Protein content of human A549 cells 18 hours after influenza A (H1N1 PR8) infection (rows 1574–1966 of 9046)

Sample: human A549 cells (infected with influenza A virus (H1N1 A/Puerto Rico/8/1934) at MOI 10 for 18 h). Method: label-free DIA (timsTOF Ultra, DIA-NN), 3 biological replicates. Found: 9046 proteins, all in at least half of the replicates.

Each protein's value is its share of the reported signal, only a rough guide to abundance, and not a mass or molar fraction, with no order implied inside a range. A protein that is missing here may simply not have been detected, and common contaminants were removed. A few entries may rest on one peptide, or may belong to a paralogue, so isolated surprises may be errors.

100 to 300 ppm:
ATP-binding cassette sub-family C member 2 (ABCC2)
Golgi resident protein GCP60 (ACBD3)
Acyl-coenzyme A thioesterase 2, mitochondrial (ACOT2)
Actin-like protein 6A (ACTL6A)
Alcohol dehydrogenase 1C (ADH1C)
Acylglycerol kinase, mitochondrial (AGK)
AP-3 complex subunit beta-1 (AP3B1)
AP-3 complex subunit delta-1 (AP3D1)
ADP-ribosylation factor-like protein 3 (ARL3)
Armadillo repeat-containing protein 10 (ARMC10)
cAMP-regulated phosphoprotein 19 (ARPP19)
V-type proton ATPase subunit E 1 (ATP6V1E1)
3'(2'),5'-bisphosphate nucleotidase 1 (BPNT1)
Protein C10 (C12orf57)
Clathrin light chain B (CLTB)
CCR4-NOT transcription complex subunit 3 (CNOT3)
COP9 signalosome complex subunit 3 (COPS3)
Cytochrome c oxidase subunit 6B1 (COX6B1)
Cleavage stimulation factor subunit 2 (CSTF2)
C-terminal-binding protein 2 (CTBP2)
Cathepsin S (CTSS)
Small ribosomal subunit protein mS29 (DAP3)
Aspartate--tRNA ligase, mitochondrial (DARS2)
Protein diaphanous homolog 1 (DIAPH1)
DnaJ homolog subfamily C member 1 (DNAJC1)
DnaJ homolog subfamily C member 2 (DNAJC2)
Dolichol-phosphate mannosyltransferase subunit 1 (DPM1)
Developmentally-regulated GTP-binding protein 2 (DRG2)
Dynein light chain 2, cytoplasmic (DYNLL2)
Ethylmalonyl-CoA decarboxylase (ECHDC1)
Eukaryotic translation initiation factor 4 gamma 3 (EIF4G3)
ER membrane protein complex subunit 3 (EMC3)
ER membrane protein complex subunit 4 (EMC4)
Endoplasmic reticulum metallopeptidase 1 (ERMP1)
Coagulation factor X (F10)
FAS-associated factor 2 (FAF2)
Oxaloacetate tautomerase FAHD2A, mitochondrial (FAHD2A)
Pre-mRNA 3'-end-processing factor FIP1 (FIP1L1)
Ferritin light chain (FTL)
Lysosomal alpha-glucosidase (GAA)
GDP-L-fucose synthase (GFUS)
Guanine nucleotide-binding protein G(I)/G(S)/G(T) subunit beta-1 (GNB1)
Bifunctional UDP-N-acetylglucosamine 2-epimerase/N-acetylmannosamine kinase (GNE)
Glycogenin-1 (GYG1)
3-hydroxyisobutyryl-CoA hydrolase, mitochondrial (HIBCH)
Adenosine 5'-monophosphoramidase HINT2 (HINT2)
Huntingtin-interacting protein 1-related protein (HIP1R)
Heme oxygenase 2 (HMOX2)
Heterogeneous nuclear ribonucleoprotein L-like (HNRNPLL)
Hydroxysteroid dehydrogenase-like protein 2 (HSDL2)
Heat shock 70 kDa protein 4L (HSPA4L)
E3 ubiquitin-protein ligase HUWE1 (HUWE1)
Gamma-interferon-inducible protein 16 (IFI16)
Interferon-induced 35 kDa protein (IFI35)
Immunoglobulin-binding protein 1 (IGBP1)
Ragulator complex protein LAMTOR1 (LAMTOR1)
Ragulator complex protein LAMTOR5 (LAMTOR5)
Leucine-rich repeat serine/threonine-protein kinase 1 (LRRK1)
Acyl-protein thioesterase 2 (LYPLA2)
Cation-dependent mannose-6-phosphate receptor (M6PR)
Dual specificity mitogen-activated protein kinase kinase 2 (MAP2K2)
Ensconsin (MAP7)
Large ribosomal subunit protein uL1m (MRPL1)
Small ribosomal subunit protein uS15m (MRPS15)
Small ribosomal subunit protein mS40 (MRPS18B)
Small ribosomal subunit protein mS23 (MRPS23)
Small ribosomal subunit protein uS9m (MRPS9)
Myelin expression factor 2 (MYEF2)
N-acetyl-D-glucosamine kinase (NAGK)
RNA cytidine acetyltransferase (NAT10)
NADH dehydrogenase [ubiquinone] 1 beta subcomplex subunit 1 (NDUFB1)
NADH dehydrogenase [ubiquinone] 1 beta subcomplex subunit 4 (NDUFB4)
NADH dehydrogenase [ubiquinone] iron-sulfur protein 2, mitochondrial (NDUFS2)
Nuclear factor 1 C-type (NFIC)
N-myc-interactor (NMI)
NAD(P) transhydrogenase, mitochondrial (NNT)
Neuroplastin (NPTN)
Oxidized purine nucleoside triphosphate hydrolase (NUDT1)
Nucleoporin Nup37 (NUP37)
Poly(A)-specific ribonuclease PARN (PARN)
Pericentriolar material 1 protein (PCM1)
Prefoldin subunit 1 (PFDN1)
Phosphopentomutase (PGM2)
Phosphatidylinositol transfer protein alpha isoform (PITPNA)
Phosphatidylinositol transfer protein beta isoform (PITPNB)
DNA-directed RNA polymerases I and III subunit RPAC1 (POLR1C)
DNA-directed RNA polymerases I, II, and III subunit RPABC5 (POLR2L)
Peptidyl-prolyl cis-trans isomerase E (PPIE)
Protein phosphatase 1G (PPM1G)
Serine/threonine-protein phosphatase 5 (PPP5C)
5'-AMP-activated protein kinase subunit gamma-1 (PRKAG1)
cAMP-dependent protein kinase type II-alpha regulatory subunit (PRKAR2A)
26S proteasome non-ATPase regulatory subunit 4 (PSMD4)
DNA repair protein RAD50 (RAD50)
Ran-binding protein 3 (RANBP3)
Ras-related protein Rap-2b (RAP2B)
RNA-binding protein 25 (RBM25)
Rho-related GTP-binding protein RhoG (RHOG)
Replication protein A 70 kDa DNA-binding subunit (RPA1)
Ribosome biogenesis regulatory protein homolog (RRS1)
Spliceosome associated factor 3, U4/U6 recycling protein (SART3)
SH3 domain-containing kinase-binding protein 1 (SH3KBP1)
Mitochondrial dicarboxylate carrier (SLC25A10)
Schlafen family member 5 (SLFN5)
SPRY domain-containing protein 4 (SPRYD4)
Stromal interaction molecule 1 (STIM1)
Serine/threonine-protein kinase 24 (STK24)
Testis-expressed protein 264 (TEX264)
Mitochondrial import inner membrane translocase subunit Tim17-B (TIMM17B)
Transmembrane protein 106B (TMEM106B)
Twinfilin-2 (TWF2)
Ubiquitin-like modifier-activating enzyme 5 (UBA5)
Intermembrane lipid transfer protein VPS13C (VPS13C)
Vacuolar protein sorting-associated protein VTA1 homolog (VTA1)
Xaa-Pro aminopeptidase 1 (XPNPEP1)
Exportin-T (XPOT)

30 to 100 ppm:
Protein AAR2 homolog (AAR2)
Palmitoyl-protein thioesterase ABHD10, mitochondrial (ABHD10)
Putative protein-lysine deacylase ABHD14B (ABHD14B)
Active breakpoint cluster region-related protein (ABR)
Short/branched chain specific acyl-CoA dehydrogenase, mitochondrial (ACADSB)
Acyl-coenzyme A thioesterase 1 (ACOT1)
Medium-chain acyl-CoA ligase ACSF2, mitochondrial (ACSF2)
Adenosine deaminase (ADA)
Adipose-secreted signaling protein (ADISSP)
Adenosine kinase (ADK)
ADP-ribosylhydrolase ARH3 (ADPRS)
Ferroptosis suppressor protein 1 (AIFM2)
Aminoacyl tRNA synthase complex-interacting multifunctional protein 2 (AIMP2)
Alpha-1,3/1,6-mannosyltransferase ALG2 (ALG2)
Aminopeptidase N (ANPEP)
AP-1 complex subunit mu-1 (AP1M1)
ADP-ribosylation factor GTPase-activating protein 1 (ARFGAP1)
Arfaptin-1 (ARFIP1)
Rho guanine nucleotide exchange factor 28 (ARHGEF28)
ADP-ribosylation factor-like protein 1 (ARL1)
ADP-ribosylation factor-like protein 2 (ARL2)
ADP-ribosylation factor-like protein 8A (ARL8A)
Actin-related protein 2/3 complex subunit 5-like protein (ARPC5L)
Acid ceramidase (ASAH1)
Ataxin-10 (ATXN10)
BPTF-associated chromatin complex component 1 (BACC1)
BAR/IMD domain-containing adapter protein 2-like 1 (BAIAP2L1)
Bcl-2-like protein 1 (BCL2L1)
Ribosome biogenesis protein BOP1 (BOP1)
Splicing factor C9orf78 (C9orf78)
Carbonic anhydrase 12 (CA12)
Calcium-binding protein 39 (CAB39)
Calmodulin-regulated spectrin-associated protein 1 (CAMSAP1)
Adenylyl cyclase-associated protein 2 (CAP2)
F-actin-capping protein subunit alpha-2 (CAPZA2)
Caspase-7 (CASP7)
Carbonyl reductase [NADPH] 3 (CBR3)
Mitochondrial potassium channel (CCDC51)
Coiled-coil domain-containing protein 6 (CCDC6)
Cell division cycle 5-like protein (CDC5L)
CDP-diacylglycerol--inositol 3-phosphatidyltransferase (CDIPT)
Cyclin-dependent kinase 9 (CDK9)
Centrosomal protein of 170 kDa (CEP170)
Centrosomal protein of 57 kDa (CEP57)
Cilia- and flagella-associated protein 20 (CFAP20)
Charged multivesicular body protein 2b (CHMP2B)
Charged multivesicular body protein 6 (CHMP6)
Charged multivesicular body protein 7 (CHMP7)
CAP-Gly domain-containing linker protein 1 (CLIP1)
Calponin-2 (CNN2)
CCR4-NOT transcription complex subunit 1 (CNOT1)
Bifunctional coenzyme A synthase (COASY)
Procollagen galactosyltransferase 1 (COLGALT1)
Coatomer subunit gamma-2 (COPG2)
Carboxypeptidase D (CPD)
Crooked neck-like protein 1 (CRNKL1)
Cleavage stimulation factor subunit 1 (CSTF1)
Catenin beta-1 (CTNNB1)
Beta-catenin-like protein 1 (CTNNBL1)
Cullin-3 (CUL3)
Cytochrome P450 4F2 (CYP4F2)
Putative hydrolase DDAH2 (DDAH2)
ATP-dependent RNA helicase DDX19A (DDX19A)
Deoxyguanosine kinase, mitochondrial (DGUOK)
Dihydrofolate reductase (DHFR)
Probable ATP-dependent RNA helicase DHX37 (DHX37)
DnaJ homolog subfamily B member 6 (DNAJB6)
DnaJ homolog subfamily C member 9 (DNAJC9)
Dipeptidyl peptidase 9 (DPP9)
Desmoplakin (DSP)
Nondiscriminating glutamyl-tRNA synthetase EARS2, mitochondrial (EARS2)
Enoyl-CoA delta isomerase 2 (ECI2)
Enhancer of mRNA-decapping protein 4 (EDC4)
Egl nine homolog 1 (EGLN1)
Zinc phosphodiesterase ELAC protein 2 (ELAC2)
ER membrane protein complex subunit 1 (EMC1)
Beta-enolase (ENO3)
Epidermal growth factor receptor kinase substrate 8-like protein 2 (EPS8L2)
ELKS/Rab6-interacting/CAST family member 1 (ERC1)
Exocyst complex component 5 (EXOC5)
Exocyst complex component 7 (EXOC7)
Fumarylacetoacetase (FAH)
Protein FAM136A (FAM136A)
Protein FAM50A (FAM50A)
F-box only protein 22 (FBXO22)
Peptidyl-prolyl cis-trans isomerase FKBP5 (FKBP5)
Peptidyl-prolyl cis-trans isomerase FKBP9 (FKBP9)
Alpha-ketoglutarate-dependent dioxygenase FTO (FTO)
Ras GTPase-activating protein-binding protein 2 (G3BP2)
Glycine cleavage system H protein, mitochondrial (GCSH)
Ganglioside-induced differentiation-associated protein 2 (GDAP2)
GDP-mannose 4,6 dehydratase (GMDS)
GMP reductase 2 (GMPR2)
Guanine nucleotide-binding protein-like 3 (GNL3)
Golgi-associated PDZ and coiled-coil motif-containing protein (GOPC)
G-rich sequence factor 1 (GRSF1)
Glycogen synthase kinase-3 alpha (GSK3A)
Transcription initiation factor IIE subunit beta (GTF2E2)
Host cell factor 1 (HCFC1)
Histone deacetylase 1 (HDAC1)
5'-deoxynucleotidase HDDC2 (HDDC2)
Probable E3 ubiquitin-protein ligase HERC4 (HERC4)
Hepatocyte growth factor-regulated tyrosine kinase substrate (HGS)
17S U2 SnRNP complex component HTATSF1 (HTATSF1)
Intraflagellar transport protein 27 homolog (IFT27)
U3 small nucleolar ribonucleoprotein protein IMP3 (IMP3)
Inverted formin-2 (INF2)
Integrator complex subunit 7 (INTS7)
Integrin alpha-2 (ITGA2)
Integrin alpha-V (ITGAV)
Integrin beta-5 (ITGB5)
Kinesin-like protein KIF2C (KIF2C)
Protein LLP homolog (LLPH)
LIM and cysteine-rich domains protein 1 (LMCD1)
E3 ubiquitin-protein ligase LRSAM1 (LRSAM1)
Protein LSM14 homolog A (LSM14A)
U6 snRNA-associated Sm-like protein LSm7 (LSM7)
Core histone macro-H2A.2 (MACROH2A2)
Microtubule-associated protein 1 light chain 3 alpha (MAP1LC3A)
Methionine adenosyltransferase 2 subunit beta (MAT2B)
Mitochondrial antiviral-signaling protein (MAVS)
Calcium uptake protein 2, mitochondrial (MICU2)
3-mercaptopyruvate sulfurtransferase (MPST)
Double-strand break repair protein MRE11 (MRE11)
Large ribosomal subunit protein mL49 (MRPL49)
Small ribosomal subunit protein bS16m (MRPS16)
Small ribosomal subunit protein uS2m (MRPS2)
Small ribosomal subunit protein uS3m (MRPS24)
Small ribosomal subunit protein uS7m (MRPS7)
Myosin-14 (MYH14)
Unconventional myosin-XVIIIa (MYO18A)
Unconventional myosin-IXb (MYO9B)
Nuclear receptor coactivator 7 (NCOA7)
NADH dehydrogenase [ubiquinone] 1 alpha subcomplex subunit 2 (NDUFA2)
NADH dehydrogenase [ubiquinone] 1 alpha subcomplex assembly factor 4 (NDUFAF4)
NADH dehydrogenase [ubiquinone] 1 beta subcomplex subunit 5, mitochondrial (NDUFB5)
NHL repeat-containing protein 2 (NHLRC2)
MKI67 FHA domain-interacting nucleolar phosphoprotein (NIFK)
60S ribosome subunit biogenesis protein NIP7 homolog (NIP7)
Nucleolar protein 11 (NOL11)
Polynucleotide 5'-hydroxyl-kinase NOL9 (NOL9)
BOS complex subunit NOMO1 (NOMO1)
5'-nucleotidase domain-containing protein 1 (NT5DC1)
NudC domain-containing protein 1 (NUDCD1)
NudC domain-containing protein 2 (NUDCD2)
ADP-ribose pyrophosphatase, mitochondrial (NUDT9)
Nuclear pore membrane glycoprotein 210 (NUP210)
Nuclear pore complex protein Nup85 (NUP85)
Nuclear pore complex protein Nup88 (NUP88)
2'-5'-oligoadenylate synthase 3 (OAS3)
Protein O-GlcNAcase (OGA)
Prolyl 4-hydroxylase subunit alpha-1 (P4HA1)
Bifunctional 3'-phosphoadenosine 5'-phosphosulfate synthase 1 (PAPSS1)
PEST proteolytic signal-containing nuclear protein (PCNP)
Ethanolamine-phosphate cytidylyltransferase (PCYT2)
Pyridoxal-dependent decarboxylase domain-containing protein 1 (PDXDC1)
Prefoldin subunit 2 (PFDN2)
Prefoldin subunit 4 (PFDN4)
6-phosphofructo-2-kinase/fructose-2,6-bisphosphatase 3 (PFKFB3)
ATP-dependent 6-phosphofructokinase, liver type (PFKL)
ATP-dependent 6-phosphofructokinase, muscle type (PFKM)
Profilin-2 (PFN2)
Glucose 1,6-bisphosphate synthase (PGM2L1)
PHD finger protein 6 (PHF6)
Phosphatidylinositol-binding clathrin assembly protein (PICALM)
Phosphatidylinositol 3-kinase catalytic subunit type 3 (PIK3C3)
Phospholipid scramblase 1 (PLSCR1)
Mitochondrial-processing peptidase subunit beta (PMPCB)
Polymerase delta-interacting protein 2 (POLDIP2)
DNA-directed RNA polymerase II subunit RPB1 (POLR2A)
Peptidyl-prolyl cis-trans isomerase C (PPIC)
Peptidyl-prolyl cis-trans isomerase D (PPID)
Peptidyl-prolyl cis-trans isomerase F, mitochondrial (PPIF)
Peptidyl-prolyl cis-trans isomerase H (PPIH)
Protein phosphatase inhibitor 2 (PPP1R2)
Serine/threonine-protein phosphatase 2A 56 kDa regulatory subunit epsilon isoform (PPP2R5E)
Serine/threonine-protein phosphatase 4 regulatory subunit 3A (PPP4R3A)
Serine/threonine-protein phosphatase 6 catalytic subunit (PPP6C)
Prolyl endopeptidase (PREP)
U4/U6 small nuclear ribonucleoprotein Prp3 (PRPF3)
Pre-mRNA-processing factor 6 (PRPF6)
Prostaglandin E synthase 2 (PTGES2)
Prostaglandin reductase 2 (PTGR2)
Tyrosine-protein phosphatase non-receptor type 1 (PTPN1)
Paxillin (PXN)
Sulfhydryl oxidase 2 (QSOX2)
Rab3 GTPase-activating protein non-catalytic subunit (RAB3GAP2)
Ras-related protein Rab-5A (RAB5A)
Ankycorbin (RAI14)
Ras-related protein Ral-A (RALA)
Splicing factor 45 (RBM17)
RNA-binding protein 28 (RBM28)
Replication factor C subunit 2 (RFC2)
Rhophilin-2 (RHPN2)
E3 ubiquitin-protein ligase RNF31 (RNF31)
RNA-binding protein RO60 (RO60)
RNA polymerase II-associated protein 3 (RPAP3)
U3 small nucleolar RNA-interacting protein 2 (RRP9)
Radical S-adenosyl methionine domain-containing protein 1, mitochondrial (RSAD1)
Ras suppressor protein 1 (RSU1)
Scaffold attachment factor B1 (SAFB)
Sterile alpha motif domain-containing protein 9 (SAMD9)
Histone deacetylase complex subunit SAP18 (SAP18)
Serine--tRNA ligase, cytoplasmic (SARS1)
Serine--tRNA ligase, mitochondrial (SARS2)
U4/U6.U5 tri-snRNP-associated protein 1 (SART1)
Myotubularin-related protein 5 (SBF1)
Protein SDA1 homolog (SDAD1)
Succinate dehydrogenase [ubiquinone] flavoprotein subunit, mitochondrial (SDHA)
Vesicle-trafficking protein SEC22b (SEC22B)
Protein transport protein Sec23B (SEC23B)
Translocation protein SEC63 homolog (SEC63)
Protein sel-1 homolog 1 (SEL1L)
Methanethiol oxidase (SELENBP1)
Selenide, water dikinase 1 (SEPHS1)
Septin-10 (SEPTIN10)
Shootin-1 (SHTN1)
Superkiller complex protein 2 (SKIC2)
Monocarboxylate transporter 1 (SLC16A1)
SWI/SNF-related matrix-associated actin-dependent regulator of chromatin subfamily A member 1 (SMARCA1)
Structural maintenance of chromosomes protein 1A (SMC1A)
Structural maintenance of chromosomes protein 3 (SMC3)
WD40 repeat-containing protein SMU1 (SMU1)
C-Jun-amino-terminal kinase-interacting protein 4 (SPAG9)
Spastin (SPAST)
Serine/arginine-rich splicing factor 11 (SRSF11)
Serine/arginine-rich splicing factor 5 (SRSF5)
RNA polymerase II subunit A C-terminal domain phosphatase SSU72 (SSU72)
Signal transducing adapter molecule 2 (STAM2)
Signal transducer and activator of transcription 3 (STAT3)
Serine/threonine-protein kinase 26 (STK26)
Serine/threonine-protein kinase 38 (STK38)
Synapse-associated protein 1 (SYAP1)
Synaptojanin-2-binding protein (SYNJ2BP)
TAF6-like RNA polymerase II p300/CBP-associated factor-associated factor 65 kDa subunit 6L (TAF6L)
FAST kinase domain-containing protein 4 (TBRG4)
Transcription elongation regulator 1 (TCERG1)
THO complex subunit 2 (THOC2)
THO complex subunit 6 (THOC6)
THUMP domain-containing protein 1 (THUMPD1)
Transmembrane protein 205 (TMEM205)
Transportin-3 (TNPO3)
Tensin-3 (TNS3)
Mitochondrial import receptor subunit TOM5 homolog (TOMM5)
DNA topoisomerase 2-alpha (TOP2A)
TP53-binding protein 1 (TP53BP1)
Tumor protein D53 (TPD52L1)
Translocating chain-associated membrane protein 1 (TRAM1)
Cdc42-interacting protein 4 (TRIP10)
tRNA (guanine(37)-N(1))-methyltransferase (TRMT5)
Translocator protein (TSPO)
Tetratricopeptide repeat protein 14 (TTC14)
Dolichyl-diphosphooligosaccharide--protein glycosyltransferase subunit TUSC3 (TUSC3)
Terminal uridylyltransferase 4 (TUT4)
Alpha-taxilin (TXLNA)
Thioredoxin domain-containing protein 12 (TXNDC12)
Ubiquitin-conjugating enzyme E2 E2 (UBE2E2)
Ubiquitin-conjugating enzyme E2 H (UBE2H)
Ubiquitin-conjugating enzyme E2 Z (UBE2Z)
Ubiquitin-protein ligase E3C (UBE3C)
Ubiquilin-1 (UBQLN1)
Ubiquitin-fold modifier-conjugating enzyme 1 (UFC1)
Protein unc-93 homolog B1 (UNC93B1)
Unhealthy ribosome biogenesis protein 2 homolog (URB2)
Ubiquitin-related modifier 1 (URM1)
U3 small nucleolar RNA-associated protein 15 homolog (UTP15)
Vacuolar protein sorting-associated protein 28 homolog (VPS28)
Vacuolar protein sorting-associated protein 4A (VPS4A)
Vacuolar protein sorting-associated protein 4B (VPS4B)
WW domain-binding protein 2 (WBP2)
Ribosome biogenesis protein WDR12 (WDR12)
WD repeat-containing protein 44 (WDR44)
Synaptobrevin homolog YKT6 (YKT6)
YTH domain-containing family protein 2 (YTHDF2)
Zinc finger protein 62 homolog (ZFP62)
Zinc finger RNA-binding protein (ZFR)
DBIRD complex subunit ZNF326 (ZNF326)